Title: Sus scrofa XP_020948035 (alpha-2-macroglobulin isoform X2)

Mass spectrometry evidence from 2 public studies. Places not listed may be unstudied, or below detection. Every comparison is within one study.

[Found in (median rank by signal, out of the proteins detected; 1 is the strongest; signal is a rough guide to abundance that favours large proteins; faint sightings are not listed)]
adenohypophysis | #44 of 2600 (1 study)
liver | #140 of 1500 (1 study)

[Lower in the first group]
GHR knockout vs wild type — adenohypophysis of 6-month-old pigs — 2.1× (n=4)